Homo sapiens IMPACT – Protein IMPACT (entries 1 to 161 of 323)

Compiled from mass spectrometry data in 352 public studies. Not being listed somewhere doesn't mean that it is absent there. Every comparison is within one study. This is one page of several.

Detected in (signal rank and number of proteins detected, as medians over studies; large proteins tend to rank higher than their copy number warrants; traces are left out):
- prostate cancer organoids  #1500 of 7100 (1 study)
- patient-derived glioblastoma cells  #1500 of 4100 (1 study)
- skeletal muscle  #1700 of 4900 (2 studies, 1200 to 2300)
- blood  #1500 of 3400 (1 study)
- cervical squamous cell carcinoma cells  #2100 of 6300 (1 study)
- telencephalic organoids  #2100 of 5900 (1 study)
- BT-474 cells  #2700 of 8000 (2 studies, 2200 to 3100)
- soleus muscle  #2300 of 5800 (1 study)
- 1321N1 cells  #3200 of 11000 (1 study)
- Ewing sarcoma cells  #2700 of 7300 (1 study)
- mobilized peripheral blood CD34+ cells  #2800 of 8300 (1 study)
- sperm  #2200 of 5000 (4 studies, 1500 to 3100)
- VCaP cells  #2700 of 7100 (1 study)
- cultured adipocytes  #2500 of 6000 (1 study)
- neutrophils  #2400 of 5000 (1 study)
- pheochromocytoma cells  #2000 of 3600 (1 study)
- HEK293T cells (Homo sapiens with Severe acute respiratory syndrome coronavirus 2)  #2500 of 5200 (1 study)
- SK-MEL-28 cells  #3600 of 11000 (1 study)
- prostate tumor orthograft (Homo sapiens with Mus musculus)  #1900 of 3100 (1 study)
- cancer cell lines  #3000 of 7300 (1 study)
- medulla oblongata  #1900 of 2900 (1 study)
- leukemic stem/progenitor cells  #3100 of 7800 (1 study)
- white matter  #2200 of 3600 (1 study)
- MEL202 R625G-DEG cells  #3200 of 7900 (1 study)
- HMy2.C1R cells  #3200 of 7700 (1 study)
- MM.1S cells  #2800 of 5900 (3 studies, 2800 to 5700)
- LNCaP cells  #2900 of 6400 (4 studies, 1500 to 4100)
- retinal pigment epithelium  #3100 of 7100 (1 study)
- breast tumor  #2800 of 5800 (2 studies, 1800 to 3800)
- TEX cells  #3100 of 6800 (1 study)
- glioma stem cells  #3400 of 8500 (2 studies, 3100 to 3700)
- microglia  #3200 of 7200 (1 study)
- HT-1080 cells  #3500 of 8500 (2 studies, 3300 to 3600)
- DAOY cells  #3200 of 7000 (1 study)
- tear fluid  #2200 of 3200 (2 studies, 2100 to 2200)
- monocyte-derived macrophages  #2900 of 5800 (2 studies, 2400 to 3400)
- testis  #2900 of 5700 (1 study)
- skin organoid epidermis  #3200 of 7100 (1 study)
- synovial membrane  #3200 of 7000 (1 study)
- epidermis of skin equivalent  #2300 of 3700 (1 study)
- differentiated neural progenitor cells  #3000 of 5900 (1 study)
- pleura  #2900 of 5500 (1 study)
- HUVEC  #3600 of 8500 (3 studies, 3200 to 4300)
- HL-60 cells  #2900 of 5500 (4 studies, 1800 to 3500)
- blood platelets  #2500 of 4100 (1 study)
- adrenal gland  #3300 of 6900 (2 studies, 3100 to 3500)
- dermal microvascular endothelial cells  #3200 of 6500 (1 study)
- NCI-H1650 cells  #2300 of 3300 (1 study)
- embryoid bodies  #3900 of 9500 (1 study)
- iPS cells  #3400 of 7100 (2 studies, 3000 to 3800)
- THP-1 macrophages  #3200 of 6300 (2 studies, 3100 to 3300)
- iPSC-derived microglia  #3300 of 6700 (2 studies, 3100 to 3500)
- THP-1 macrophages (Homo sapiens with Vaccinia virus)  #3400 of 7200 (1 study)
- subcutaneous adipose tissue  #2600 of 3900 (1 study)
- HFFF-TERT fibroblasts (Homo sapiens with human cytomegalovirus)  #3500 of 7300 (1 study)
- lung  #3900 of 8800 (3 studies, 3200 to 3900)
- anterior lens capsule  #3100 of 5500 (1 study)
- iPSC-derived cardiomyocytes  #3400 of 6500 (3 studies, 1500 to 4800)
- PANC-1 cells  #3400 of 6600 (3 studies, 3400 to 5000)
- kidney tubular epithelial cells  #4100 of 9200 (1 study)
- 22Rv1 cells  #3300 of 6000 (2 studies, 3000 to 3500)
- H1299 cells  #3700 of 7500 (2 studies, 3500 to 3800)
- left atrium  #3100 of 5300 (1 study)
- HEK293T cells  #3600 of 7100 (18 studies, middle half 3200 to 4400)
- brain  #3200 of 5500 (2 studies, 2000 to 4300)
- left ventricle  #3400 of 6200 (3 studies, 2400 to 4100)
- cerebral organoids  #3500 of 6800 (3 studies, 3000 to 4500)
- right atrium  #3100 of 5200 (2 studies, 3000 to 3200)
- HFFF-TERT fibroblasts (Homo sapiens with Human betaherpesvirus 5)  #3800 of 7800 (1 study)
- T47D cells  #3600 of 6900 (1 study)
- HCT116 cells  #3800 of 7600 (10 studies, middle half 3500 to 3900)
- hepatocytes  #2900 of 4500 (1 study)
- placenta barrier model  #3600 of 7000 (1 study)
- MCF-7 cells  #3700 of 7400 (11 studies, middle half 3300 to 4900)
- LX-2 cells  #3700 of 7300 (2 studies, 2800 to 4700)
- neural progenitor cells  #3700 of 7300 (3 studies, 3600 to 4800)
- KM12C cells  #3600 of 6800 (1 study)
- cardiac organoids  #3600 of 6600 (1 study)
- peripheral blood leukocytes  #2800 of 4100 (1 study)
- skin  #3100 of 5000 (2 studies)
- pancreatic neuroendocrine neoplasm  #3700 of 7000 (1 study)
- coronary artery smooth muscle cells  #2800 of 4000 (1 study)
- germinal vesicle oocytes  #3400 of 6000 (1 study)
- skin fibroblasts  #3600 of 6800 (2 studies, 2800 to 4500)
- pancreatic tumor  #4000 of 8200 (2 studies, 3800 to 4300)
- nasal epithelium ALI culture  #2900 of 4300 (1 study)
- vertebra bone marrow  #3300 of 5400 (1 study)
- iPSC-derived astrocytes  #3700 of 6900 (2 studies, 2800 to 4600)
- 2-cell embryo  #3500 of 6100 (1 study)
- K029A cells  #3600 of 6600 (1 study)
- MEG-01 cells  #3800 of 7300 (2 studies, 3200 to 4400)
- CA1 region of hippocampus  #3300 of 5300 (1 study)
- kidney tubulointerstitium  #3700 of 6800 (1 study)
- cortical organoids  #3100 of 4800 (1 study)
- ovarian tumor  #4000 of 7700 (2 studies, 3500 to 4500)
- mesangial cells  #3800 of 6800 (1 study)
- nasal epithelium ALI culture (Homo sapiens with Severe acute respiratory syndrome coronavirus 2)  #3000 of 4300 (1 study)
- iPSC-derived retinal pigment epithelium  #4000 of 7600 (1 study)
- glioblastoma  #4200 of 8300 (2 studies, 3900 to 4400)
- iPSC-derived cardiomyocyte differentiation culture  #3000 of 4400 (1 study)
- A431 cells  #3000 of 4400 (1 study)
- A375 cells  #3700 of 6500 (8 studies, middle half 3300 to 4000)
- melanoma  #4000 of 7400 (2 studies, 2900 to 5100)
- MIA PaCa-2 cells  #3600 of 6100 (5 studies, 3000 to 4000)
- AsPC-1 cells  #3800 of 6700 (1 study)
- mesenchymal stem cells  #3800 of 6900 (2 studies, 3700 to 4000)
- blood neutrophils  #3300 of 5000 (1 study)
- MV4-11 cells  #3800 of 6700 (4 studies, 3000 to 4300)
- MM6 cells  #3600 of 5900 (1 study)
- head and neck squamous cell carcinoma tumor  #4500 of 9200 (1 study)
- CD34+ hematopoietic stem/progenitor cells  #3900 of 7000 (1 study)
- U-87 MG cells  #4100 of 7900 (2 studies, 3400 to 4900)
- Mono-Mac-6 cells  #3600 of 6000 (1 study)
- lung microvascular endothelial cells  #3200 of 4600 (1 study)
- GAMG cells  #3900 of 7000 (2 studies, 3700 to 4200)
- substantia nigra  #3400 of 5200 (1 study)
- BJ-5ta cells  #3800 of 6400 (1 study)
- hippocampus  #3400 of 5300 (1 study)
- A549 cells  #4200 of 7900 (9 studies, middle half 4100 to 4600)
- cardiac endothelial cells  #4300 of 8400 (1 study)
- liver  #3500 of 5600 (4 studies, 2600 to 4200)
- MOLM-13 cells  #3600 of 5800 (3 studies, 2200 to 3900)
- kidney  #3500 of 5400 (2 studies, 3000 to 4000)
- Ewing sarcoma xenograft tumors (Homo sapiens with Mus musculus)  #3600 of 5600 (1 study)
- perirhinal cortex  #3300 of 4900 (1 study)
- pluripotent stem cells  #3600 of 5600 (1 study)
- peripheral blood mononuclear cells  #3800 of 6300 (2 studies, 3500 to 4100)
- entorhinal cortex  #3300 of 4800 (1 study)
- prefrontal cortex  #4400 of 8500 (1 study)
- thoracic aorta  #4000 of 6800 (1 study)
- dermal fibroblasts  #3600 of 5700 (4 studies, 3000 to 3900)
- lentoid bodies  #4500 of 8700 (1 study)
- neural stem cells  #4400 of 8400 (2 studies, 4300 to 4500)
- interventricular septum  #3600 of 5400 (1 study)
- A549-ACE2 cells (Homo sapiens with Severe acute respiratory syndrome coronavirus 2)  #3800 of 6300 (1 study)
- exocrine pancreas  #4000 of 6700 (1 study)
- SCaBER cells  #3600 of 5400 (1 study)
- Kasumi-1 cells  #3700 of 5900 (1 study)
- stem cell-derived cerebral organoids  #3600 of 5600 (1 study)
- GP2d cells  #3800 of 6200 (1 study)
- blastocyst  #3700 of 5800 (1 study)
- HaCaT cells  #4500 of 8400 (3 studies, 3700 to 4500)
- endothelial colony forming cells  #4500 of 8300 (1 study)
- BT-549 cells  #4100 of 7000 (1 study)
- myocardium  #3800 of 6000 (1 study)
- hESC-derived organoids  #4200 of 7200 (1 study)
- NCI-H660 cells  #4800 of 9500 (1 study)
- Huh7 cells  #4700 of 9000 (2 studies, 3600 to 5800)
- induced pluripotent stem cells  #4400 of 8000 (9 studies, middle half 4000 to 4700)
- EGI-1 cells  #3800 of 5800 (1 study)
- PC-3 cells  #4300 of 7600 (3 studies, 3500 to 4400)
- SIG-M5 cells  #3800 of 5800 (1 study)
- SH-SY5Y cells  #4600 of 8600 (8 studies, middle half 4000 to 5100)
- synovial fibroblasts  #3900 of 6000 (1 study)
- luminal progenitor cells  #3800 of 5800 (1 study)
- MFM223 and MDA-MB-231 cells  #4200 of 6900 (1 study)
- THP-1 cells  #4000 of 6200 (6 studies, 3100 to 4900)
- 1BR3-hTERT cells  #4300 of 7400 (1 study)
- A549-ACE2 cells  #4000 of 6300 (1 study)
- prostate cancer cells  #5000 of 9600 (1 study)
- RKO cells  #4100 of 6700 (2 studies, 3900 to 4300)